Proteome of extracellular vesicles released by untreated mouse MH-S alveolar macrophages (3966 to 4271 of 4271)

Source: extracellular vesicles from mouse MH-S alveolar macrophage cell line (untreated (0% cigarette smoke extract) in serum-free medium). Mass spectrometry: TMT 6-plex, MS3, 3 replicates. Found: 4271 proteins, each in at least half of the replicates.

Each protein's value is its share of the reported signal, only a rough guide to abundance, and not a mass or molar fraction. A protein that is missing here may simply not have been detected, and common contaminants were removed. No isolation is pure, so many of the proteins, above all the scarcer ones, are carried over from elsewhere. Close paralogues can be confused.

• Protein odr-4 homolog (Odr4) [Q4PJX1]; 11 ppm
• NADH dehydrogenase [ubiquinone] 1 beta subcomplex subunit 10 (Ndufb10) [Q9DCS9]; 11 ppm
• EKC/KEOPS complex subunit Tprkb (Tprkb) [Q8QZZ7]; 11 ppm
• Cotranscriptional regulator FAM172A (Fam172a) [E9QMA2]; 10 ppm
• Autophagy-related protein 2 homolog A (Atg2a) [F6V3Y9]; 10 ppm
• RNA-binding protein PNO1 (Pno1) [Q9CPS7]; 10 ppm
• Palmitoyltransferase ZDHHC18 (Zdhhc18) [Q5Y5T2]; 10 ppm
• Phosphomannomutase 1 (Pmm1) [O35621]; 10 ppm
• 3-hydroxyisobutyrate dehydrogenase, mitochondrial (Hibadh) [Q99L13]; 10 ppm
• Protein zyg-11 homolog B (Zyg11b) [Q3UFS0]; 10 ppm
• Heat shock-related 70 kDa protein 2 (Hspa2) [P17156]; 10 ppm
• DNA ligase (Lig3) [Q3UC82]; 10 ppm
• Uncharacterized protein (Scfd2) [Q3UXF7]; 10 ppm
• Copine-2 (Cpne2) [P59108]; 10 ppm
• ASL1/Herc2 fusion protein (C6EQH2); 10 ppm
• Elongator complex protein 3 (Elp3) [Q9CZX0]; 10 ppm
• Protein ABHD11 (Abhd11) [A0A0J9YU40]; 10 ppm
• Protein tyrosine phosphatase type IVA 1 (Ptp4a1) [Q63739]; 10 ppm
• E3 ubiquitin-protein ligase CBL-B (Cblb) [Q3TTA7]; 10 ppm
• Solute carrier family 12 member 9 (Slc12a9) [Q99MR3]; 10 ppm
• ATP-dependent zinc metalloprotease YME1L1 (Yme1l1) [O88967]; 10 ppm
• Serine palmitoyltransferase 2 (Sptlc2) [P97363]; 10 ppm
• 1-phosphatidylinositol 3-phosphate 5-kinase (Pikfyve) [D3Z5N5]; 10 ppm
• Abca3 protein (Abca3) [Q80XT2]; 10 ppm
• Persulfide dioxygenase ETHE1, mitochondrial (Ethe1) [Q9DCM0]; 10 ppm
• Zinc finger MYM-type protein 4 (Zmym4) [A2A791]; 10 ppm
• Axotomy induced glycoprotein 2 (Serinc1) [A9CLV6]; 10 ppm
• Surfeit gene 4, isoform CRA_a (Surf4) [Q545Q2]; 10 ppm
• Cytosolic iron-sulfur assembly component 2A (Ciao2a) [Q9DCL2]; 10 ppm
• Vesicle-associated membrane protein 4 (Vamp4) [Q8BSN6]; 10 ppm
• Ubiquitin-conjugating enzyme E2 A (Ube2a) [Q9Z255]; 9.9 ppm
• E3 ubiquitin-protein ligase RMND5A (Rmnd5a) [Q80YQ8]; 9.9 ppm
• Ubiquitin-conjugating enzyme E2 T (Ube2t) [Q9CQ37]; 9.9 ppm
• C-C motif chemokine 4 (Ccl4) [P14097]; 9.9 ppm
• Eukaryotic translation initiation factor 4E type 2 (Eif4e2) [Q3UUT0]; 9.9 ppm
• DNA-directed RNA polymerase III subunit RPC2 (Polr3b) [P59470]; 9.9 ppm
• Protein farnesyltransferase subunit beta (Fntb) [Q8K2I1]; 9.9 ppm
• Membrane-associated phosphatidylinositol transfer protein 1 (Pitpnm1) [O35954]; 9.9 ppm
• Actinin alpha 2 (Actn2) [Q5FW75]; 9.8 ppm
• DNA repair protein RAD51 homolog 1 (Rad51) [Q08297]; 9.8 ppm
• Dynamin-3 (Dnm3) [E9QLL2]; 9.8 ppm
• Tricarboxylate transport protein, mitochondrial (Slc25a1) [Q8JZU2]; 9.8 ppm
• Mechanosensitive cation channel TMEM63A (Tmem63a) [Q91YT8]; 9.8 ppm
• Protein SDA1 (Sdad1) [A0A0J9YV20]; 9.8 ppm
• CREB-binding protein (Crebbp) [Q8QZV8]; 9.7 ppm
• Ubiquilin-4 (Ubqln4) [Q99NB8]; 9.7 ppm
• Ring finger protein 113A1 (Rnf113a1) [Q8R3P8]; 9.7 ppm
• A-kinase anchor protein 10, mitochondrial (Akap10) [O88845]; 9.6 ppm
• S-arrestin (Sag) [J3QNF6]; 9.6 ppm
• Putative lipid scramblase CLPTM1 (Clptm1) [Q8VBZ3]; 9.6 ppm
• BCL2-associated athanogene 4 (Bag4) [A6H6S8]; 9.6 ppm
• Selenoprotein F (Selenof) [Q9ERR7]; 9.6 ppm
• Pantothenate kinase 1 (Pank1) [Q8K4K6]; 9.5 ppm
• CTP synthase 2 (Ctps2) [P70303]; 9.5 ppm
• Serum response factor-binding protein 1 (Srfbp1) [Q9CZ91]; 9.5 ppm
• RWD domain-containing 4A (Rwdd4a) [H3BJN8]; 9.5 ppm
• Uncharacterized protein (Camk1d) [Q3TDM2]; 9.5 ppm
• C-type lectin domain family 4, member a3 (Clec4a3) [Q8JZX6]; 9.4 ppm
• Geminin (Gmnn) [H3BJJ1]; 9.4 ppm
• Uncharacterized protein (Angptl2) [Q9CZZ8]; 9.4 ppm
• Zinc finger CCCH domain-containing protein 8 (Zc3h8) [Q9JJ48]; 9.4 ppm
• Protein SPT2 homolog (Spty2d1) [Q68FG3]; 9.4 ppm
• Core histone macro-H2A.1 (Macroh2a1) [Q9QZQ8]; 9.4 ppm
• Inositol 1,4,5-trisphosphate-gated calcium channel ITPR1 (Itpr1) [P11881]; 9.4 ppm
• PTB-containing, cubilin and LRP1-interacting protein (Pid1) [Q3UBG2]; 9.3 ppm
• Kinetochore-associated protein NSL1 homolog (Nsl1) [E9QME3]; 9.3 ppm
• COMM domain-containing protein 4 (Commd4) [Q9CQ02]; 9.3 ppm
• Tdp1 protein (Tdp1) [Q6P1B8]; 9.3 ppm
• Testis-expressed protein 264 homolog (Tex264) [E9Q137]; 9.3 ppm
• Secernin-3 (Scrn3) [Q3TMH2]; 9.2 ppm
• Protein PRRC2B (Prrc2b) [F8WHT3]; 9.2 ppm
• Aven protein (Aven) [Q496R6]; 9.2 ppm
• Amyloid-beta A4 precursor protein-binding family B member 2 (Apbb2) [E9PWH3]; 9.2 ppm
• Trafficking protein particle complex subunit 4 (Trappc4) [Q9ES56]; 9.2 ppm
• PIH1 domain-containing protein 1 (Pih1d1) [Q9CQJ2]; 9.2 ppm
• E3 ubiquitin-protein ligase RNF128 (Rnf128) [Q9D304]; 9.1 ppm
• U3 small nucleolar RNA-associated protein NOL7 (Nol7) [Q9D7Z3]; 9.1 ppm
• BRCA1-associated ATM activator 1 (Baat1) [Q8CBQ6]; 9 ppm
• Proteasome assembly chaperone 3 (Psmg3) [Q9CZH3]; 9 ppm
• Electrogenic aspartate/glutamate antiporter SLC25A12, mitochondrial (Slc25a12) [Q8BH59]; 9 ppm
• Gpsn2 protein (Tecr) [Q52L67]; 8.9 ppm
• Mediator of RNA polymerase II transcription subunit 15 (Med15) [Q7TQE1]; 8.9 ppm
• Tight junction-associated protein 1 (Tjap1) [Q9DCD5]; 8.9 ppm
• RIKEN cDNA 2610301B20 gene (2610301B20Rik) [B1AV75]; 8.8 ppm
• C-type lectin domain family 7 member A (Clec7a) [V9GXI5]; 8.8 ppm
• Uridine phosphorylase 1 (Upp1) [P52624]; 8.8 ppm
• Nuclear factor of kappa light polypeptide gene enhancer in B-cells inhibitor-like 2 (Tonsl) [G3UW83]; 8.8 ppm
• Histone deacetylase 3 (Hdac3) [O88895]; 8.8 ppm
• DnaJ homolog subfamily C member 10 (Dnajc10) [Q9DC23]; 8.8 ppm
• Two pore segment channel 2 (Tpcn2) [B2RUK7]; 8.7 ppm
• Rho-related GTP-binding protein RhoQ (Rhoq) [Q8R527]; 8.7 ppm
• S-phase kinase-associated protein 1 (Skp1) [Q9WTX5]; 8.7 ppm
• Kinetochore protein Spc25 (Spc25) [A2AUT1]; 8.6 ppm
• Myocyte-specific enhancer factor 2D (Mef2d) [E9Q5E0]; 8.6 ppm
• Itpr3 protein (Itpr3) [Q0IJ80]; 8.6 ppm
• Golgi-associated PDZ and coiled-coil motif-containing protein (Gopc) [Q8BH60]; 8.6 ppm
• Transcription initiation factor TFIID subunit 12 (Taf12) [E9QNT5]; 8.6 ppm
• Nonsense-mediated mRNA decay factor SMG7 (Smg7) [Q5RJH6]; 8.5 ppm
• Glycine cleavage system H protein, mitochondrial (Gcsh) [Q91WK5]; 8.5 ppm
• Nonsense-mediated mRNA decay factor SMG8 (Smg8) [Q8VE18]; 8.5 ppm
• GAS2-like protein 3 (Gas2l3) [A0A0R4J1A6]; 8.5 ppm
• BOS complex subunit NCLN (Ncln) [Q8VCM8]; 8.5 ppm
• Tumor protein p63-regulated gene 1-like protein (Tprg1l) [Q9DBS2]; 8.5 ppm
• Transmembrane protein 120A (Tmem120a) [Q8C1E7]; 8.4 ppm
• Calcium-transporting ATPase (Atp2b3) [Q0VF55]; 8.3 ppm
• UL16-binding protein 1 (Ulbp1) [D2CKI9]; 8.3 ppm
• Natural resistance-associated macrophage protein 2 (Slc11a2) [P49282]; 8.2 ppm
• Protein ecdysoneless homolog (Ecd) [Q9CS74]; 8.2 ppm
• Serine/threonine-protein kinase B-raf (Braf) [P28028]; 8.2 ppm
• Stomatin-like protein 2, mitochondrial (Stoml2) [Q99JB2]; 8.2 ppm
• Multiple inositol polyphosphate phosphatase 1 (Minpp1) [Q9Z2L6]; 8.2 ppm
• 2-aminoethanethiol dioxygenase (Ado) [Q6PDY2]; 8.1 ppm
• MHC class Ib antigen Qa-1d (H2-T23) [Q9TQB1]; 8.1 ppm
• Cohesin subunit SA-1 (Stag1) [F8WHU7]; 8.1 ppm
• DNA segment, Chr 6, Wayne State University 176, expressed, isoform CRA_f (Fam3c) [G5E911]; 8.1 ppm
• Muskelin (Mkln1) [O89050]; 8.1 ppm
• Regulator of G-protein signaling 1 (Rgs1) [Q9JL25]; 8.1 ppm
• Uncharacterized protein (Lrch1) [Q3UWY4]; 8.1 ppm
• YTH domain-containing family protein 3 (Ythdf3) [Q8BYK6]; 8.1 ppm
• Uncharacterized protein (Dhx58) [Q3U606]; 8 ppm
• Uncharacterized protein (Rab40c) [Q3UZM8]; 8 ppm
• Histone H2A type 1-F (Hist1h2af) [Q8CGP5]; 8 ppm
• Pantothenate kinase 3 (Pank3) [Q8R2W9]; 7.9 ppm
• Nuclear receptor coactivator-6 beta (Ncoa6) [F6M2J9]; 7.9 ppm
• Serine/threonine-protein phosphatase 2A 56 kDa regulatory subunit gamma isoform (Ppp2r5c) [Q60996]; 7.8 ppm
• Cytochrome c oxidase assembly factor 4 homolog, mitochondrial (COA4) [Q8BT51]; 7.8 ppm
• Vacuolar protein-sorting-associated protein 25 (Vps25) [Q9CQ80]; 7.8 ppm
• Alpha- and gamma-adaptin-binding protein p34 (Aagab) [Q8R2R3]; 7.8 ppm
• IQ motif-containing GTPase-activating protein 3 (Iqgap3) [F8VQ29]; 7.8 ppm
• Acyl-coenzyme A diphosphatase NUDT19 (Nudt19) [P11930]; 7.7 ppm
• Cd3eap protein (Cd3eap) [A0PJ57]; 7.7 ppm
• Intraflagellar transport protein 22 homolog (Ift22) [A0A0G2JF44]; 7.6 ppm
• Integrator complex subunit 14 (Ints14) [Q8R3P6]; 7.6 ppm
• SR-related and CTD-associated factor 4 (Scaf4) [Q7TSH6]; 7.6 ppm
• RNA-binding motif protein 6 (Rbm6) [Q3ULB0]; 7.6 ppm
• L-fucose kinase (Fcsk) [Q7TMC8]; 7.5 ppm
• Glutaminase kidney isoform, mitochondrial (Gls) [D3Z7P4]; 7.5 ppm
• Bridge-like lipid transfer protein family member 2 (Bltp2) [Q5SYL3]; 7.5 ppm
• RUN and FYVE domain-containing protein 4 (Rufy4) [Q3TYX8]; 7.5 ppm
• Pseudouridylate synthase RPUSD2 (Rpusd2) [Q149F1]; 7.5 ppm
• Tubulin alpha-1A chain (Tuba1a) [P68369]; 7.5 ppm
• Ubiquitin carboxyl-terminal hydrolase 1 (Usp1) [Q8BJQ2]; 7.5 ppm
• HECT and RLD domain-containing E3 ubiquitin protein ligase family member 1 (Herc1) [E9PZP8]; 7.5 ppm
• Nectin-1 (Nectin1) [Q9JKF6]; 7.4 ppm
• Gamma-taxilin (Txlng) [A2AFJ4]; 7.3 ppm
• Scr3 (Rbms2) [Q9WTS9]; 7.3 ppm
• PAX3- and PAX7-binding protein 1 (Paxbp1) [P58501]; 7.3 ppm
• Shugoshin 2A (Sgo2a) [Q7TSY8]; 7.3 ppm
• TNF receptor-associated factor 6 (Traf6) [P70196]; 7.3 ppm
• RING finger protein 150 (Rnf150) [Q5DTZ6]; 7.3 ppm
• BAG family molecular chaperone regulator 1 (Bag1) [Q60739]; 7.3 ppm
• Phospholipid phosphatase 3 (Plpp3) [Q99JY8]; 7.3 ppm
• Protein ECT2 (Ect2) [Q07139]; 7.3 ppm
• Biogenesis of lysosome-related organelles complex 1 subunit 5 (Bloc1s5) [Q8R015]; 7.2 ppm
• Trifunctional enzyme subunit beta, mitochondrial (Hadhb) [Q99JY0]; 7.2 ppm
• Tubulin alpha-8 chain (Tuba8) [Q9JJZ2]; 7.2 ppm
• Trinucleotide repeat-containing gene 6A protein (Tnrc6a) [Q3UHK8]; 7.1 ppm
• Uncharacterized protein (Gtf3c1) [Q3UPZ9]; 7.1 ppm
• F-box only protein 6 (Fbxo6) [Q9QZN4]; 7.1 ppm
• CTD small phosphatase-like protein 2 (Ctdspl2) [Q8BG15]; 7.1 ppm
• PDZ and LIM domain protein 7 (Pdlim7) [Q3TJD7]; 7 ppm
• Beta-1,4 N-acetylgalactosaminyltransferase (B4galnt1) [Q3UN35]; 7 ppm
• Mitogen-activated protein kinase kinase kinase kinase (Map4k1) [Q3UPT4]; 7 ppm
• Predicted gene, EG634650 (Gbp11) [Q2TA93]; 7 ppm
• MAGUK p55 subfamily member 2 (Mpp2) [Q9WV34]; 6.9 ppm
• ATP-binding cassette sub-family A member 5 (Abca5) [A2AEP5]; 6.9 ppm
• ATP-binding cassette sub-family B member 6 (Abcb6) [Q9DC29]; 6.8 ppm
• Tuberin (Tsc2) [A0A2I3BPP1]; 6.8 ppm
• Ubiquitin carboxyl-terminal hydrolase MINDY-2 (Mindy2) [Q6PDI6]; 6.8 ppm
• RanBP-type and C3HC4-type zinc finger-containing protein 1 (Rbck1) [Q9WUB0]; 6.8 ppm
• DNA topoisomerase 3-alpha (Top3a) [O70157]; 6.7 ppm
• THO complex subunit 7 homolog (Thoc7) [Q7TMY4]; 6.7 ppm
• Aspartate--tRNA ligase, mitochondrial (Dars2) [Q8BIP0]; 6.7 ppm
• Notchless protein homolog 1 (Nle1) [Q8VEJ4]; 6.7 ppm
• T-complex protein 1 subunit zeta-2 (Cct6b) [Q61390]; 6.7 ppm
• Myosin light chain 3 (Myl3) [A0A0G2JDM3]; 6.6 ppm
• Neurocalcin-delta (Ncald) [D3Z2Z8]; 6.6 ppm
• Galactocerebrosidase (Galc) [P54818]; 6.6 ppm
• E1A-binding protein p400 (Ep400) [Q8CHI8]; 6.6 ppm
• Phospholipid-transporting ATPase IH (Atp11a) [P98197]; 6.5 ppm
• Guanine nucleotide exchange factor subunit RIC1 (Ric1) [Q69ZJ7]; 6.5 ppm
• Uncharacterized protein (Actc1) [Q3UIJ3]; 6.5 ppm
• Uncharacterized protein (Gcc2) [Q3UFV3]; 6.4 ppm
• Phosphorylase b kinase regulatory subunit beta (Phkb) [Q7TSH2]; 6.4 ppm
• AN1-type zinc finger protein 2A (Zfand2a) [Q9JII7]; 6.3 ppm
• Septin-5 (Septin5) [Q9Z2Q6]; 6.3 ppm
• Vacuolar protein sorting-associated protein 37C (Vps37c) [A0A494BAY0]; 6.3 ppm
• Mothers against decapentaplegic homolog (Smad4) [E3SRG8]; 6.2 ppm
• Ras-related protein Rab-27A (Rab27a) [Q9ERI2]; 6.2 ppm
• Regulation of nuclear pre-mRNA domain-containing protein 1A (Rprd1a) [Q8VDS4]; 6.2 ppm
• Uncharacterized protein (Nup62) [Q3UDG5]; 6.2 ppm
• DNA repair protein XRCC4 (Xrcc4) [A0A0R4J024]; 6.1 ppm
• Vesicle-associated membrane protein 2 (Vamp2) [B0QZN5]; 6 ppm
• Phosphoinositide-dependent protein kinase-1 beta (Pdpk1) [Q8K3L3]; 5.9 ppm
• Oxysterol-binding protein-related protein 10 (Osbpl10) [S4R1M9]; 5.9 ppm
• UV excision repair protein RAD23 homolog A (Rad23a) [Q3TN85]; 5.9 ppm
• MHC class II regulatory factor RFX1 (Rfx1) [A0A1B0GRV3]; 5.8 ppm
• Dystonin (Dst) [E9Q9X1]; 5.8 ppm
• POU domain protein (Pou2f1) [F8VQL7]; 5.7 ppm
• Ras-related protein Rap-2c (Rap2c) [Q8BU31]; 5.7 ppm
• Integrator complex subunit 4 (Ints4) [Q8CIM8]; 5.7 ppm
• CCAAT/enhancer-binding protein zeta (Cebpz) [P53569]; 5.7 ppm
• Methionine synthase reductase (Mtrr) [A0A1Y7VLV0]; 5.7 ppm
• TOM1-like protein 2 (Tom1l2) [Q5SRX1]; 5.6 ppm
• Codanin-1 (Cdan1) [Z4YL55]; 5.6 ppm
• Transport and Golgi organization 2 homolog (Tango2) [P54797]; 5.5 ppm
• ATP-dependent RNA helicase DDX3Y (Ddx3y) [Q62095]; 5.5 ppm
• Inactive tyrosine-protein kinase PRAG1 (Prag1) [Q571I4]; 5.5 ppm
• KICSTOR complex protein SZT2 (Szt2) [A2A9C3]; 5.5 ppm
• Wwp1 protein (Wwp1) [Q7TMG3]; 5.4 ppm
• Nuclear receptor corepressor 2 (Ncor2) [Q9WU42]; 5.4 ppm
• Mediator of RNA polymerase II transcription subunit 11 (Med11) [Q9D8C6]; 5.4 ppm
• Septin-10 (Septin10) [Q8C650]; 5.4 ppm
• Polyamine-modulated factor 1 (Pmf1) [A0A0A6YVR2]; 5.3 ppm
• MCG19861, isoform CRA_a (Fam89b) [Q7TMI7]; 5.2 ppm
• Astrocytic phosphoprotein PEA-15 (Pea15) [Q62048]; 5.2 ppm
• Serine/threonine-protein kinase DCLK2 (Dclk2) [A0A0A6YWI6]; 5.2 ppm
• Nudix (Nucleoside diphosphate linked moiety X)-type motif 4, isoform CRA_b (Nudt4) [Q4FJR0]; 5.2 ppm
• Uncharacterized protein (Ctnnd1) [Q3TPD1]; 5.2 ppm
• Uncharacterized protein (Fig4) [Q3TA31]; 5.2 ppm
• Predicted pseudogene 10073 (Gm10073) [E9Q3T0]; 5.1 ppm
• Oxysterol-binding protein (Osbpl7) [Q3TAX1]; 5.1 ppm
• Methenyltetrahydrofolate synthase domain-containing protein (Mthfsd) [D3Z0Q4]; 5 ppm
• Ras GTPase-activating protein 3 (Rasa3) [Q60790]; 5 ppm
• 5'-deoxynucleotidase HDDC2 (Hddc2) [Q3SXD3]; 5 ppm
• Septin-7 (Sept7) [E9Q1G8]; 5 ppm
• Succinate dehydrogenase complex, subunit C, integral membrane protein (Sdhc) [Q5XK33]; 5 ppm
• LIM domain-binding protein 1 (Ldb1) [P70662]; 5 ppm
• Peroxisomal trans-2-enoyl-CoA reductase (Pecr) [D6RHN4]; 4.9 ppm
• Uncharacterized protein (Fbxo42) [Q3UBU7]; 4.9 ppm
• Uncharacterized protein (Klhl22) [Q8CDC1]; 4.9 ppm
• E3 ubiquitin-protein ligase MYCBP2 (Mycbp2) [Q7TPH6]; 4.9 ppm
• AT-rich interactive domain-containing protein 1B (Arid1b) [A0A338P6U8]; 4.9 ppm
• Ubiquitin-conjugating enzyme E2 E1 (Ube2e1) [P52482]; 4.9 ppm
• glyceraldehyde-3-phosphate dehydrogenase (phosphorylating) (Gm6498) [Q8BJ40]; 4.8 ppm
• tRNA (guanine-N(7)-)-methyltransferase (Mettl1) [Q9Z120]; 4.7 ppm
• Elongation factor Ts, mitochondrial (Tsfm) [Q9CZR8]; 4.7 ppm
• H2-gs10 protein (H2-Q4) [Q95H92]; 4.7 ppm
• V-type proton ATPase proteolipid subunit (Atp6v0c) [A3KML5]; 4.6 ppm
• Synaptosomal-associated protein 47 (Snap47) [Q8R570]; 4.6 ppm
• Regulator of G-protein-signaling 12 (Rgs12) [D3Z0G7]; 4.6 ppm
• Deubiquitinase MYSM1 (Mysm1) [Q69Z66]; 4.6 ppm
• DNA/RNA-binding protein KIN17 (Kin) [Q8K339]; 4.6 ppm
• RNA-binding protein 33 (Rbm33) [D3Z5I9]; 4.5 ppm
• FYVE and coiled-coil domain-containing protein 1 (Fyco1) [Q8VDC1]; 4.5 ppm
• Phospholipid-transporting ATPase (Atp8a1) [A1L332]; 4.3 ppm
• Transducin-like enhancer protein 3 (Tle3) [J3KMT7]; 4.3 ppm
• RIKEN cDNA 1110059E24 gene (1110059E24Rik) [J3QNR9]; 4.3 ppm
• Microtubule-associated protein (Mapre3) [Q2UZW7]; 4.1 ppm
• Nfyc protein (Nfyc) [Q7TPS7]; 4.1 ppm
• Nuclear factor of activated T-cells c1 isoform IA-IXL (Nfatc1) [B5B2N2]; 4.1 ppm
• Vacuolar protein sorting-associated protein 8 homolog (Vps8) [D3YUP0]; 4 ppm
• Uncharacterized protein (Bub1) [Q9CS10]; 4 ppm
• Calcium-binding protein 39-like (Cab39l) [Q9DB16]; 3.9 ppm
• Methyltransferase HEMK2 (Hemk2) [Q6SKR2]; 3.9 ppm
• Histone deacetylase complex subunit SAP130 (Sap130) [J3QNK5]; 3.8 ppm
• Uncharacterized protein (Xab2) [Q3UKP5]; 3.8 ppm
• Antileukoproteinase (Slpi) [E9Q748]; 3.8 ppm
• Ubiquitin carboxyl-terminal hydrolase 46 (Usp46) [D3YVU0]; 3.8 ppm
• Disco-interacting protein 2 homolog A (Dip2a) [Q8BWT5]; 3.8 ppm
• FK506-binding protein-like (Fkbpl) [O35450]; 3.8 ppm
• SFFV proviral integration 1 (Sfpi1) [Q3U5L4]; 3.8 ppm
• Smad3 protein (Smad3) [Q05CN3]; 3.7 ppm
• Axin interactor, dorsalization-associated protein (Aida) [Q8C4Q6]; 3.7 ppm
• Ubp1 protein (Ubp1) [B2RUD2]; 3.7 ppm
• Sphingomyelin phosphodiesterase (Smpd1) [Q3UG03]; 3.6 ppm
• Fructose-bisphosphate aldolase (Aldoart2) [A6ZI47]; 3.6 ppm
• Uncharacterized protein (Csnk2a2) [Q545V8]; 3.5 ppm
• Nucleolar MIF4G domain-containing protein 1 (Nom1) [Q3UFM5]; 3.4 ppm
• Transmembrane protein 245 (Tmem245) [B1AZA5]; 3.4 ppm
• Polypyrimidine tract-binding protein 2 (Ptbp2) [Q91Z31]; 3.4 ppm
• Epithelial membrane protein 2 (Emp2) [Q8CGC1]; 3.3 ppm
• RAB11a, member RAS oncogene family (Rab11a) [Q0PD45]; 3.3 ppm
• Proton-transporting V-type ATPase complex assembly regulator TMEM9 (Tmem9) [Q9CR23]; 3.3 ppm
• Uncharacterized protein (Ube2d3) [Q9D7F5]; 3.2 ppm
• Cysteine-rich PDZ-binding protein (Cript) [O70333]; 3.2 ppm
• Pre-B-cell leukemia transcription factor-interacting protein 1 (Pbxip1) [Q3TVI8]; 3.2 ppm
• Mkl2 protein (Mkl2) [A3KMF2]; 3.1 ppm
• MCG21756, isoform CRA_b (Nup205) [B9EJ54]; 3 ppm
• Uncharacterized protein (Rpl7l1) [Q3U8B9]; 3 ppm
• Fatty acyl-CoA reductase 1 (Far1) [Q922J9]; 3 ppm
• Glyceraldehyde-3-phosphate dehydrogenase, testis-specific (Gapdhs) [Q64467]; 3 ppm
• Synapsin-1 (Syn1) [O88935]; 3 ppm
• Serine--tRNA ligase, cytoplasmic (Sars) [Q3U8N1]; 2.9 ppm
• Ribonucleoside-diphosphate reductase subunit M2 B (Rrm2b) [Q6PEE3]; 2.8 ppm
• Oxysterol-binding protein-related protein 1 (Osbpl1a) [Q91XL9]; 2.7 ppm
• Lysosomal thioesterase PPT2 (Ppt2) [F6SPQ1]; 2.7 ppm
• SWI/SNF-related matrix-associated actin-dependent regulator of chromatin subfamily A containing DEAD/H box 1 (Smarcad1) [Q04692]; 2.7 ppm
• Serine/threonine-protein kinase RIO1 (Riok1) [Q922Q2]; 2.5 ppm
• Inverted formin-2 (Inf2) [Q0GNC1]; 2.4 ppm
• ADP-ribosylation factor 1 (Arf1) [P84078]; 2.3 ppm
• Nuclear factor 1 (Nfic) [A0A1Y7VK55]; 2.2 ppm
• Nesprin-3 (Syne3) [Q4FZC9]; 2.2 ppm
• 3-hydroxyisobutyryl-CoA hydrolase, mitochondrial (Hibch) [Q8QZS1]; 2.1 ppm
• Glucose 1,6-bisphosphate synthase (Pgm2l1) [Q8CAA7]; 2 ppm
• MTOR-associated protein MEAK7 (Meak7) [Q8K0P3]; 2 ppm
• Msx2-interacting protein (Spen) [Q62504]; 1.9 ppm
• Kinesin-like protein (Kifc1) [A0A068BFR6]; 1.8 ppm
• Ufm1-specific protease 2 (Ufsp2) [Q99K23]; 1.7 ppm
• ATP-dependent RNA helicase DDX54 (Ddx54) [Q8CD14]; 1.6 ppm
• Pleckstrin homology domain-containing family M member 1 (Plekhm1) [Q7TSI1]; 1.5 ppm
• Uncharacterized protein (Cyth3) [Q8CBE4]; 1.5 ppm
• Ephrin type-B receptor 4 (Ephb4) [Q8C8K1]; 1.4 ppm
• Condensin-2 complex subunit D3 (Ncapd3) [A0EQY3]; 1.4 ppm
• EH domain-containing protein 2 (Ehd2) [Q8BH64]; 1.2 ppm
• Ribosomal RNA processing protein 1 homolog B (Rrp1b) [Q91YK2]; 1.1 ppm